**Leaf proteome of popcorn maize inbred line L80 under full nitrogen supply (rows 1–407 of 1222)**

This sample is whole-leaf tissue from popcorn maize (Zea mays everta) inbred line L80, which has low nitrogen use efficiency. Plants grew with the full (100%) nitrogen supply and were harvested at the V6 vegetative stage. Proteins were measured by label-free mass spectrometry.

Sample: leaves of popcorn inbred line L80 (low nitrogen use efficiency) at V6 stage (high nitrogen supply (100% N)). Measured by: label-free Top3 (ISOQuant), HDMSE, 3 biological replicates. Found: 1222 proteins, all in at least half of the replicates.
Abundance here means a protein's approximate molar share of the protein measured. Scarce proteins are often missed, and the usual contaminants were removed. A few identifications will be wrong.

| gene name | protein name | share (ppm) |
| --- | --- | --- |
| rbcL | Ribulose bisphosphate carboxylase large chain | 16000 |
| atpB | ATP synthase subunit beta, chloroplastic | 12000 |
| LOC542372 | phosphoenolpyruvate carboxylase | 11000 |
| atpA | ATP synthase subunit alpha, chloroplastic | 9600 |
| LOC100272890 | Oxygen evolving complex 33kDa subunit | 9600 |
| GAPA | Glyceraldehyde-3-phosphate dehydrogenase A, chloroplastic | 9600 |
| ZEAMMB73_Zm00001d038163 | pyruvate, phosphate dikinase | 8900 |
| A0A804M0C2 | Chlorophyll a-b binding protein, chloroplastic | 8700 |
| LOC100273196 | Fructose-bisphosphate aldolase | 8400 |
| LOC100279574 | Ribulose bisphosphate carboxylase small subunit, chloroplastic | 8100 |
| LOC118475437 | Photosystem II D2 protein | 8000 |
| LOC542290 | Glyceraldehyde-3-phosphate dehydrogenase | 8000 |
| PPDK1 | Pyruvate, phosphate dikinase 1, chloroplastic | 8000 |
| RBCS | Ribulose bisphosphate carboxylase small subunit, chloroplastic | 7800 |
| psbB | Photosystem II CP47 reaction center protein | 7800 |
| RCA1 | Ribulose bisphosphate carboxylase/oxygenase activase, chloroplastic | 6900 |
| ZEAMMB73_Zm00001d038579 | Phosphoglycerate kinase | 6800 |
| A0A804Q515 | PsbP domain-containing protein | 6700 |
| B4F8P6 | Malic enzyme | 6600 |
| LOC542321 | Chlorophyll a-b binding protein, chloroplastic | 6500 |
| LOC107648855 | Oxygen-evolving enhancer protein 2-1 chloroplastic | 6500 |
| LOC542126 | Photosystem II subunit PsbS1 | 6400 |
| P06671 | Chlorophyll a-b binding protein, chloroplastic | 6300 |
| LOC542530 | Chlorophyll a-b binding protein, chloroplastic | 6300 |
| CAB1 | Chlorophyll a-b binding protein 1, chloroplastic | 6200 |
| psaB | Photosystem I P700 chlorophyll a apoprotein A2 | 6200 |
| Lhcb4*1 | Chlorophyll a-b binding protein, chloroplastic | 6200 |
| LOC100286020 | Photosystem I reaction center subunit psaK, chloroplastic | 6100 |
| petA | Cytochrome f | 6100 |
| psbA | Photosystem II protein D1 | 6100 |
| LOC542374 | malate dehydrogenase (NADP(+)) | 6100 |
| LOC100274453 | Chlorophyll a-b binding protein, chloroplastic | 5900 |
| LOC103625835 | Photosystem I reaction center subunit III | 5800 |
| psaA | Photosystem I P700 chlorophyll a apoprotein A1 | 5800 |
| LOC542320 | Chlorophyll a-b binding protein, chloroplastic | 5600 |
| petB | Cytochrome b6 | 5500 |
| LOC100282625 | Aminotran_1_2 domain-containing protein | 5500 |
| LOC100284154 | Chlorophyll a-b binding protein, chloroplastic | 5100 |
| LOC100191222 | Triosephosphate isomerase | 5000 |
| LOC100275493 | carbonic anhydrase | 5000 |
| LOC100216767 | fructose-bisphosphatase | 4800 |
| LOC100282512 | Chlorophyll a-b binding protein, chloroplastic | 4500 |
| A0A804RTY6 | FAD dependent oxidoreductase | 4500 |
| psbH | Photosystem II reaction center protein H | 4400 |
| LOC100217217 | thioredoxin-dependent peroxiredoxin | 4300 |
| L-FNRII | Ferredoxin--NADP reductase, chloroplastic | 4300 |
| Q08062 | Malate dehydrogenase, cytoplasmic | 4300 |
| Q7SIC9 | Transketolase, chloroplastic | 4200 |
| LOC103640889 | Thioredoxin M-type, chloroplastic | 4200 |
| LOC100284040 | Elongation factor Tu | 4200 |
| LOC541791 | Photosystem I reaction center subunit II, chloroplastic | 4200 |
| LOC100285487 | peptidylprolyl isomerase | 4100 |
| LOC100282845 | Phosphoribulokinase | 4100 |
| LOC100191684 | Oxygen-evolving enhancer protein 1, chloroplastic | 4100 |
| LOX10 | Lipoxygenase | 4000 |
| LOC100286036 | Malic enzyme | 3700 |
| P0C1M0 | ATP synthase subunit gamma, chloroplastic | 3700 |
| LOC103635817 | Phosphoglycerate kinase | 3700 |
| LOC100282665 | FAD/NAD(P)-binding oxidoreductase | 3600 |
| LOC542370 | Catalase | 3600 |
| ENO1 | Enolase 1 | 3600 |
| LOC100279930 | Succinate dehydrogenase [ubiquinone] flavoprotein subunit, mitochondrial | 3400 |
| LOC542718 | Glyceraldehyde-3-phosphate dehydrogenase | 3400 |
| LOC100501386 | alanine transaminase | 3400 |
| PPDK2 | Pyruvate, phosphate dikinase 2 | 3300 |
| LOC100282052 | Glutaredoxin-dependent peroxiredoxin | 3200 |
| LOC103629356 | Plastocyanin | 3200 |
| psaC | Photosystem I iron-sulfur center | 3200 |
| LOC100285064 | Carbonic anhydrase | 3100 |
| LOC732807 | Beta-glucosidase2 | 3000 |
| LOC100193705 | alanine transaminase | 3000 |
| LOC100282643 | Ferredoxin--NADP reductase, chloroplastic | 3000 |
| TPT | Triose phosphate/phosphate translocator, chloroplastic | 3000 |
| LOC100274579 | Phosphoglycerate kinase | 3000 |
| LOC100273752 | Chlorophyll a-b binding protein, chloroplastic | 3000 |
| LOC103635498 | Elongation factor 1-alpha | 2900 |
| LOC100281646 | Photosystem II 10 kDa polypeptide, chloroplastic | 2900 |
| ZEAMMB73_Zm00001d005542 | Plastid phosphate/phosphoenolpyruvate translocator1 | 2800 |
| LOC100284847 | Photosystem I reaction center subunit V, chloroplastic | 2800 |
| P15719 | Malate dehydrogenase [NADP], chloroplastic | 2800 |
| LOC100281679 | PSI subunit V | 2700 |
| LOC100281791 | Chlorophyll a-b binding protein, chloroplastic | 2700 |
| LOC100282207 | Glyoxylate/succinic semialdehyde reductase 1 | 2700 |
| LOC542328 | H(+)-exporting diphosphatase | 2700 |
| LOC100274515 | fructose-bisphosphate aldolase | 2600 |
| LOC100274365 | Ribulose-phosphate 3-epimerase | 2600 |
| LOC100275802 | Protein RETICULATA-RELATED 4 chloroplastic | 2600 |
| LOC100191561 | Actin-7 | 2600 |
| LOC103650436 | Heat shock 70 kDa protein 6 chloroplastic | 2500 |
| LOC100273354 | plastoquinol--plastocyanin reductase | 2500 |
| NBP | Nucleic acid-binding protein | 2500 |
| LOC103629299 | Peptidyl-prolyl cis-trans isomerase | 2400 |
| A0A804RPL0 | Ribulose bisphosphate carboxylase large chain | 2400 |
| LOC542690 | Hydroxymethylbutenyl diphosphate synthase1 | 2400 |
| LOC100283878 | Actin-7 | 2400 |
| LOC100281949 | alanine--glyoxylate transaminase | 2400 |
| H4C7 | Histone H4 | 2400 |
| LOC100273700 | fructose-bisphosphatase | 2400 |
| LOC542746 | Glutamine synthetase | 2400 |
| LOC100192599 | Rhodanese domain-containing protein | 2400 |
| LOC100216729 | Chlorophyll a-b binding protein, chloroplastic | 2300 |
| LOC100280410 | Chlorophyll a-b binding protein, chloroplastic | 2300 |
| LOC100282566 | ATP synthase B chain | 2300 |
| ZmpDCT2 | Dicarboxylic acid transporter2 | 2300 |
| LOC100272974 | PEROXIDASE_4 domain-containing protein | 2300 |
| LOC542716 | Chlorophyll a-b binding protein, chloroplastic | 2200 |
| LOC100284931 | SAM_MPBQ_MSBQ_MT domain-containing protein | 2200 |
| HrBP1 | Harpin binding protein 1 | 2200 |
| psbC | Photosystem II CP43 reaction center protein | 2200 |
| UBF9 | Ubiquitin-ribosomal protein eS31 fusion protein | 2200 |
| LOC100285458 | Photosystem I reaction center subunit V, chloroplastic | 2100 |
| LOC100275158 | Photosynthetic NDH subunit of subcomplex B 1, chloroplastic | 2100 |
| LOC100283194 | Elongation factor Tu | 2100 |
| LOC541622 | phosphoenolpyruvate carboxykinase (ATP) | 2100 |
| LOC103632122 | Chloroplast stem-loop binding protein of 41 kDa a chloroplastic | 2100 |
| LOC103630297 | RuBisCO large subunit-binding protein subunit alpha, chloroplastic | 2100 |
| psbE | Cytochrome b559 subunit alpha | 2000 |
| LOC732806 | Aldedh domain-containing protein | 2000 |
| LOC103631990 | Protein containing PDZ domain a K-box domain and a TPR region | 2000 |
| LOC100272845 | Fructose-bisphosphate aldolase | 2000 |
| LOC100285398 | Beta-propeller domain of methanol dehydrogenase type | 2000 |
| LOC100284001 | Chlorophyll a-b binding protein, chloroplastic | 2000 |
| LOC100216780 | Photosynthetic NDH subunit of subcomplex B 2 chloroplastic | 2000 |
| LOC100147735 | AAA domain-containing protein | 2000 |
| shbp1 | Sedoheptulose-1,7-bisphosphatase | 2000 |
| GLN4 | Glutamine synthetase root isozyme 3 | 2000 |
| LOC100273026 | plastoquinol--plastocyanin reductase | 2000 |
| LOC100283327 | Photosystem I reaction center subunit IV A | 2000 |
| ADK1 | Adenylate kinase, chloroplastic | 2000 |
| ZEAMMB73_Zm00001d048091 | ATP synthase subunit gamma | 1900 |
| petD | Cytochrome b6-f complex subunit 4 | 1900 |
| LOC100193424 | Aminotran_1_2 domain-containing protein | 1900 |
| L-FNRI | Ferredoxin--NADP reductase, chloroplastic | 1900 |
| GO1 | Glycolate oxidase 1 | 1900 |
| ENO2 | Enolase 2 | 1900 |
| LOC100284771 | ribose-5-phosphate isomerase | 1900 |
| psbD | Photosystem II D2 protein | 1900 |
| LOC100272427 | Proteasome subunit beta | 1900 |
| ZEAMMB73_Zm00001d036371 | ATP-dependent zinc metalloprotease FTSH 5 chloroplastic | 1800 |
| ZmpOMT1 | Oxo-glutarate/malate transporter1 | 1800 |
| HSP90-2 | HSP protein | 1800 |
| LOC103647520 | Carboxypeptidase | 1800 |
| PSAH | Photosystem I reaction center subunit VI, chloroplastic | 1800 |
| LOC103639924 | Heat shock protein 70 | 1800 |
| LOC103646079 | Prolyl endopeptidase | 1800 |
| LOC100273201 | KOW domain-containing protein | 1800 |
| LOC100282933 | Spermidine synthase 1 | 1700 |
| LOC100382491 | Carbonic anhydrase | 1700 |
| ZEAMMB73_Zm00001d033591 | Heat shock 70 kDa protein 6 chloroplastic | 1700 |
| ZEAMMB73_Zm00001d020342 | Elongation factor 2 | 1700 |
| LOC100191846 | UTP--glucose-1-phosphate uridylyltransferase | 1700 |
| GAPC1 | Glyceraldehyde-3-phosphate dehydrogenase 1, cytosolic | 1700 |
| P49087 | V-type proton ATPase catalytic subunit A | 1600 |
| A0A804R0S3 | Starch synthase, chloroplastic/amyloplastic | 1600 |
| LOC100282134 | Malate dehydrogenase | 1600 |
| LOC100281924 | ATP synthase subunit delta chloroplastic | 1600 |
| LOC100136885 | Superoxide dismutase | 1600 |
| LOC100194344 | Ribosomal_L18e/L15P domain-containing protein | 1600 |
| atp1-a2 | ATP synthase subunit alpha | 1600 |
| LOC100277261 | 50S ribosomal protein L12-1 | 1500 |
| ZEAMMB73_Zm00001d019518 | Photosystem I reaction center subunit IV A | 1500 |
| LOC100278292 | Photosynthetic NDH subunit of subcomplex B 2, chloroplastic | 1500 |
| LOC100283648 | Phosphoenolpyruvate/phosphate translocator 1 chloroplastic | 1500 |
| PRO4 | Profilin-4 | 1500 |
| LOC100284707 | Elongation factor 1-alpha | 1500 |
| LOC100281806 | Heat shock cognate 70 kDa protein 2 | 1500 |
| LOC100147734 | AAA domain-containing protein | 1500 |
| A0A804NRX6 | thioredoxin-dependent peroxiredoxin | 1500 |
| ndhI | NAD(P)H-quinone oxidoreductase subunit I, chloroplastic | 1500 |
| LOC100383166 | Plastidal glycolate/glycerate translocator 1 chloroplastic | 1500 |
| LOC100381341 | NADPH-protochlorophyllide oxidoreductase | 1500 |
| ndhF | NAD(P)H-quinone oxidoreductase subunit 5, chloroplastic | 1500 |
| LOC100272648 | Tr-type G domain-containing protein | 1500 |
| LOC100283777 | 30S ribosomal protein S1, chloroplastic | 1400 |
| LOC541942 | 5-methyltetrahydropteroyltriglutamate--homocysteine S-methyltransferase | 1400 |
| ZEAMMB73_Zm00001d031688 | Putative 14-3-3 protein | 1400 |
| LOC103629543 | Photosystem II stability/assembly factor | 1400 |
| LOC100383793 | Heat shock protein 90-5 chloroplastic | 1400 |
| LOC103646666 | transketolase | 1400 |
| LOC100283284 | Cysteine protease 1 | 1400 |
| LOC541946 | Glycine cleavage system P protein | 1400 |
| ZEAMMB73_Zm00001d046184 | Peroxidase | 1400 |
| LOC103653580 | Peptidyl-prolyl cis-trans isomerase | 1400 |
| BX9 | DIMBOA UDP-glucosyltransferase BX9 | 1400 |
| LOC100381624 | Phosphoglycerate kinase | 1400 |
| LOC542185 | Chaperonin 60 subunit beta 2 chloroplastic | 1400 |
| P93804 | Phosphoglucomutase, cytoplasmic 1 | 1400 |
| LOC100193482 | glutamate-1-semialdehyde 2,1-aminomutase | 1400 |
| LOC100283135 | L-ascorbate peroxidase | 1400 |
| ndhK | NAD(P)H-quinone oxidoreductase subunit K, chloroplastic | 1400 |
| LOC100273146 | ABC transporter domain-containing protein | 1400 |
| PHI1 | Glucose-6-phosphate isomerase, cytosolic | 1300 |
| GDH1 | Glutamate dehydrogenase | 1300 |
| CYP | Peptidyl-prolyl cis-trans isomerase | 1300 |
| LOC100272371 | Isocitrate dehydrogenase | 1300 |
| ANT2 | ADP,ATP carrier protein 2, mitochondrial | 1300 |
| LOC100272927 | inorganic diphosphatase | 1300 |
| LOC100280695 | Thiol protease SEN102 | 1300 |
| ndhH | NAD(P)H-quinone oxidoreductase subunit H, chloroplastic | 1300 |
| LOC100501585 | Monodehydroascorbate reductase homolog1 | 1300 |
| LOC541617 | Mitochondrial phosphate carrier protein 3, mitochondrial | 1300 |
| ndhJ | NAD(P)H-quinone oxidoreductase subunit J, chloroplastic | 1300 |
| LOC100382582 | H15 domain-containing protein | 1300 |
| LOC100276340 | NAD(P)H-quinone oxidoreductase subunit S chloroplastic | 1300 |
| LOC100193292 | Epimerase domain-containing protein | 1300 |
| P12863 | Triosephosphate isomerase, cytosolic | 1200 |
| LOC100274264 | Malate dehydrogenase | 1200 |
| LOC100286306 | Vacuolar proton pump subunit B | 1200 |
| LOC100284350 | Macrophage migration inhibitory factor | 1200 |
| LOC100279332 | Aminomethyltransferase | 1200 |
| LOC541649 | Eukaryotic initiation factor 4A-11 | 1200 |
| LOC542414 | Beta-glucosidase | 1200 |
| LOC100502113 | Histone H3 | 1200 |
| LOC100383193 | Protein plastid transcriptionally active 16 chloroplastic | 1200 |
| ndhA | NAD(P)H-quinone oxidoreductase subunit 1, chloroplastic | 1200 |
| LOC100283212 | Chlorophyll a-b binding protein, chloroplastic | 1200 |
| LOC100282887 | Peptidyl-prolyl cis-trans isomerase | 1200 |
| LOC103626681 | V-type proton ATPase catalytic subunit A | 1200 |
| LOC100276774 | Heavy metal transport/detoxification superfamily protein | 1200 |
| LOC100280321 | Cysteine synthase | 1200 |
| LOC100282806 | Ribonucleoprotein | 1100 |
| A0A804RH33 | Thioredoxin domain-containing protein | 1100 |
| LOC103643355 | 30S ribosomal protein S5 chloroplastic | 1100 |
| LOC100193000 | Triose-phosphate isomerase | 1100 |
| LOC100383416 | Chaperone protein ClpC1 chloroplastic | 1100 |
| B6TVL4 | Calcium sensing receptor, chloroplastic | 1100 |
| LOC100216599 | Aconitate hydratase | 1100 |
| A0A804QI52 | PLD phosphodiesterase domain-containing protein | 1100 |
| LOC100284276 | ATP-dependent Clp protease proteolytic subunit | 1100 |
| LOC100279513 | transketolase | 1100 |
| atpE | ATP synthase epsilon chain, chloroplastic | 1100 |
| LOC100272863 | Post-illumination chlorophyll fluorescence increase | 1100 |
| LOC100273427 | Chlorophyll a-b binding protein, chloroplastic | 1100 |
| LOC103640914 | NAD(P)H-quinone oxidoreductase subunit U chloroplastic | 1100 |
| LOC541986 | Glutathione reductase | 1100 |
| LOC100285887 | L-ascorbate peroxidase | 1100 |
| LOC100279512 | General regulatory factor2 | 1100 |
| ZEAMMB73_Zm00001d018633 | Pyridoxal 5'-phosphate synthase-like subunit PDX1.2 | 1100 |
| A0A804MZV7 | Histone H2B | 1100 |
| LOC103654777 | NAD(P)-binding Rossmann-fold superfamily protein | 1000 |
| LOC100280155 | Phospholipase D | 1000 |
| LOC103646146 | Elongation factor G, chloroplastic | 1000 |
| LOC100194018 | USP family protein | 1000 |
| LOC103634474 | PsbP domain-containing protein | 1000 |
| rpl14 | Large ribosomal subunit protein uL14c | 990 |
| LOC100273935 | Germin-like protein | 990 |
| LOC542367 | Glyceraldehyde-3-phosphate dehydrogenase | 990 |
| LOC100284078 | Plastid-lipid-associated protein 2 | 990 |
| TCTP | Translationally-controlled tumor protein homolog | 970 |
| LOC100273729 | SOUL heme-binding family protein | 970 |
| LOC542454 | 60S acidic ribosomal protein P0 | 970 |
| LOC542525 | chitinase | 960 |
| IRL | Isoflavone reductase homolog IRL | 940 |
| LOC100273263 | Enoyl reductase (ER) domain-containing protein | 930 |
| LOC107303346 | Phospholipase A1-Igamma1 chloroplastic | 930 |
| HSP82 | Heat shock protein 82 | 920 |
| rpl2-A | Large ribosomal subunit protein uL2cz/uL2cy | 920 |
| LOC732785 | PDK regulatory protein1 | 910 |
| TIF5A | Eukaryotic translation initiation factor 5A | 910 |
| LOC100282049 | Thylakoid lumenal 19 kDa protein | 910 |
| THI1-2 | Thiamine thiazole synthase 2, chloroplastic | 900 |
| LOC100284052 | Delta-aminolevulinic acid dehydratase | 900 |
| LOC541999 | Adenosine kinase | 900 |
| LOC542052 | Plasma membrane ATPase | 900 |
| LOC732812 | ADP-ribosylation factor | 890 |
| LOC100191237 | Lactoylglutathione lyase | 890 |
| GLSF | Ferredoxin-dependent glutamate synthase, chloroplastic | 880 |
| LOC100280585 | Guanine nucleotide-binding protein beta subunit-like protein | 870 |
| ndpk1 | Nucleoside diphosphate kinase 1 | 870 |
| LOC100193626 | Arginine decarboxylase | 870 |
| LOC100381602 | Nucleoside diphosphate kinase | 860 |
| LOC100101531 | Glucose-1-phosphate adenylyltransferase | 860 |
| LOC100280536 | Protein DJ-1 homolog D | 860 |
| atpF | ATP synthase subunit b, chloroplastic | 850 |
| LOC100286099 | H(+)-exporting diphosphatase | 850 |
| B4FT85 | Isochorismate synthase 1 | 840 |
| LOC100193709 | Glycerate dehydrogenase HPR, peroxisomal | 840 |
| SPS | Sucrose-phosphate synthase | 840 |
| LOC100274305 | Photosynthetic NDH subunit of subcomplex B 5 chloroplastic | 830 |
| ZEAMMB73_Zm00001d046001 | Triose phosphate/phosphate translocator TPT chloroplastic | 830 |
| ZEAMMB73_Zm00001d009638 | Ketol-acid reductoisomerase | 830 |
| LOC100283919 | 4-hydroxy-4-methyl-2-oxoglutarate aldolase | 830 |
| LOC100192102 | GDP-mannose 35-epimerase | 830 |
| PIP2-1 | Aquaporin PIP2-1 | 820 |
| A0A804LD34 | 40S ribosomal protein SA | 820 |
| LOC100382075 | 60S ribosomal protein L4-1 | 820 |
| LOC100272998 | Methyltransf_11 domain-containing protein | 820 |
| A0A804PQ35 | Ferredoxin | 820 |
| A0A804NQ44 | CBS domain-containing protein CBSX1, chloroplastic | 810 |
| LOC100191838 | S-adenosylmethionine synthase | 810 |
| LOC100282843 | GTP-binding nuclear protein | 800 |
| LOC100284837 | Quinone oxidoreductase-like protein | 790 |
| LOC103647735 | Oxygen-evolving enhancer protein 3-2, chloroplastic | 790 |
| LOC100217223 | Diaminopimelate decarboxylase 2, chloroplastic | 780 |
| LOC542205 | DANA2 | 780 |
| GLG1 | Glucose-1-phosphate adenylyltransferase | 780 |
| LOC100857032 | Glycine-rich protein 2-like | 780 |
| LOC103650526 | Heat shock 70 kDa protein 3 | 770 |
| LOC100217145 | peptidylprolyl isomerase | 770 |
| LOC100282970 | Putative alcohol dehydrogenase superfamily protein | 760 |
| ZEAMMB73_Zm00001d036959 | Elongation factor gamma1 | 760 |
| COMT | Caffeic acid 3-O-methyltransferase | 760 |
| ZEAMMB73_Zm00001d022513 | Elongation factor 1-beta | 750 |
| ZEAMMB73_Zm00001d018639 | alanine transaminase | 750 |
| LOC103639279 | L-ascorbate peroxidase | 740 |
| LOC100502219 | Double Clp-N motif-containing P-loop nucleoside triphosphate hydrolase superfamily protein | 740 |
| LOC100273445 | PBA1 homolog1 | 730 |
| LOC100272772 | Monodehydroascorbate reductase 5 mitochondrial | 730 |
| LOC100284092 | Actin | 730 |
| LOC100381923 | Leucine aminopeptidase 2 chloroplastic | 730 |
| LOC100273428 | Malate dehydrogenase | 720 |
| LOC541643 | Dicarboxylic acid transporter1 | 720 |
| LOC100037748 | Tr-type G domain-containing protein | 720 |
| LOC542115 | Lactoylglutathione lyase | 720 |
| LOC100217072 | Clp R domain-containing protein | 720 |
| LOC103644346 | SLH domain-containing protein | 710 |
| DHAR2 | Dehydroascorbate reductase | 710 |
| A0A804NPT2 | Photosynthetic NDH subunit of subcomplex B 1, chloroplastic | 710 |
| LOC100193501 | Clathrin heavy chain | 710 |
| LOC542578 | phosphoglycerate mutase (2,3-diphosphoglycerate-independent) | 700 |
| LOC100283234 | Peroxisomal nicotinamide adenine dinucleotide carrier | 700 |
| LOC732841 | Mg-protoporphyrin IX chelatase | 690 |
| LOC103645943 | Myosin-11-like | 690 |
| GLN6 | Glutamine synthetase root isozyme 1 | 680 |
| LOC100283392 | Glutaredoxin-dependent peroxiredoxin | 680 |
| LOC100279822 | S-adenosylmethionine synthase | 670 |
| LOC100193051 | Adenylosuccinate synthetase, chloroplastic | 670 |
| LOC100282885 | Elongation factor 1-beta | 670 |
| UPTG | Probable UDP-arabinopyranose mutase 1 | 660 |
| LOC100280883 | Rhodanese domain-containing protein | 660 |
| LOC100193796 | Phosphoglycolate phosphatase 1A chloroplastic | 660 |
| LOC100282128 | Short chain alcohol dehydrogenase1 | 660 |
| LOC100273396 | Actin-7 | 660 |
| LOC100283753 | CAAD domain-containing protein | 650 |
| LOC100281854 | NAD(P)H-dependent oxidoreductase | 650 |
| P93805 | Phosphoglucomutase, cytoplasmic 2 | 650 |
| LOC103628870 | M16C_associated domain-containing protein | 650 |
| LOC100216609 | Succinate--CoA ligase | 650 |
| LOC100274318 | Mitochondrial dicarboxylate/tricarboxylate transporter DTC | 640 |
| LOC100274547 | RNA binding protein 1 | 640 |
| LOC100276755 | Stress-response A/B barrel domain-containing protein UP3 | 640 |
| LOC100278794 | PsbP domain-containing protein 6 chloroplastic | 640 |
| ZEAMMB73_Zm00001d012675 | glutathione transferase | 630 |
| LOC100191140 | hydroxymethylbilane synthase | 630 |
| LOC542048 | Plasma membrane ATPase | 620 |
| LOC100273735 | glucose-6-phosphate 1-epimerase | 620 |
| LOC100281701 | RuBisCO large subunit-binding protein subunit alpha | 620 |
| LOC100192516 | 60S ribosomal protein L3-1 | 620 |
| LOC542476 | L-ascorbate peroxidase | 620 |
| LOC100285365 | NAD(P)H dehydrogenase (quinone) | 610 |
| LOC103644298 | Elongation factor 2 | 610 |
| LOC100276619 | Photosynthetic NDH subunit of subcomplex B 4 chloroplastic | 610 |
| A0A804Q2W1 | 14_3_3 domain-containing protein | 610 |
| LOC100191681 | 60S ribosomal protein L2 | 600 |
| LOC100283989 | DUF3700 domain-containing protein | 600 |
| LOC100282910 | Threonine endopeptidase | 600 |
| LOC100280242 | Peptidase_M1 domain-containing protein | 600 |
| LOC542163 | Putative inactive linolenate hydroperoxide lyase | 600 |
| LOC100383411 | Plasma membrane ATPase | 590 |
| LOC542583 | Glyceraldehyde-3-phosphate deHaseN1 | 590 |
| LOC542341 | 40S ribosomal protein S8 | 590 |
| LOC100193892 | 50S ribosomal protein L3-1 chloroplastic | 580 |
| LOC100281095 | Outer mitochondrial membrane protein porin | 580 |
| LOC100273120 | Oxygen evolving enhancer protein 3 containing protein | 580 |
| LOC100272829 | Cysteine synthase | 580 |
| PER42 | Peroxidase 42 | 580 |
| LOC100279149 | alanine transaminase | 570 |
| LOC100193804 | 40S ribosomal protein S12 | 570 |
| LOC103651489 | phosphoglucomutase (alpha-D-glucose-1,6-bisphosphate-dependent) | 570 |
| LOC100281329 | 50S ribosomal protein L5, chloroplastic | 570 |
| LOC103643054 | peptidylprolyl isomerase | 570 |
| LOC100501088 | Lipase-like | 570 |
| CALM1 | Calmodulin | 570 |
| A0A804R153 | Malic enzyme | 560 |
| rps4 | 40S ribosomal protein S4 | 560 |
| LOC103637423 | Myosin motor domain-containing protein | 560 |
| LOC100273973 | Protein TIC110 chloroplastic | 560 |
| ZEAMMB73_Zm00001d008619 | Triose phosphate isomerase3 | 560 |
| LOC103653216 | NTF2 domain-containing protein | 550 |
| LOC100284902 | 3-isopropylmalate dehydratase | 550 |
| LOC100382527 | adenylate kinase | 550 |
| LOC100285955 | EFP domain-containing protein | 550 |
| LOC100191614 | Pyruvate kinase | 550 |
| LOC100191267 | Thylakoid membrane protein slr0575 | 540 |
| LOC103632242 | PGR5-like protein 1A, chloroplastic | 540 |
| LOC100384708 | phosphoenolpyruvate carboxylase | 540 |
| LOC100191390 | Lysosomal beta glucosidase-like | 540 |
| LOC100192861 | Elongation factor Ts, mitochondrial | 530 |
| LOC100283790 | Nucleoside diphosphate kinase | 530 |
| CPN60I | Chaperonin CPN60-1, mitochondrial | 530 |
| LOC100282748 | aldehyde dehydrogenase (NAD(+)) | 530 |
| LOC100304315 | Aconitate hydratase | 530 |
| LOC103629384 | Chaperonin 60 subunit beta 2 chloroplastic | 530 |
| LOC100283859 | Monothiol glutaredoxin-S14 chloroplastic | 520 |
| LOC103645944 | Gamma-aminobutyrate transaminase POP2, mitochondrial | 520 |
| ZEAMMB73_Zm00001d023379 | Pyruvate kinase | 520 |
| LOC103647754 | peptidylprolyl isomerase | 520 |
| LOC100193006 | Acyl carrier protein | 520 |
| LOC542261 | Fructose-bisphosphate aldolase | 520 |
| LOC100274416 | V-type proton ATPase subunit C | 510 |
| LOC100191676 | Ascorbate transporter chloroplastic | 510 |
| LOC100274074 | Acetamidase/Formamidase family protein | 510 |
| LOC100283991 | Shikimate kinase | 510 |
| LOC100191769 | Peroxidase | 510 |
| LOC103625973 | Heat shock 70 kDa protein 6 chloroplastic | 510 |
| LOC100273400 | Uncharacterized protein | 500 |
| P49237 | Glucan endo-1,3-beta-glucosidase, acidic isoform | 500 |

Rubisco large chain heads the list, followed by chloroplast ATP synthase, photosystem proteins and Calvin cycle enzymes. Phosphoenolpyruvate carboxylase, pyruvate phosphate dikinase and NADP-malic enzyme also rank near the top, as expected for a C4 leaf.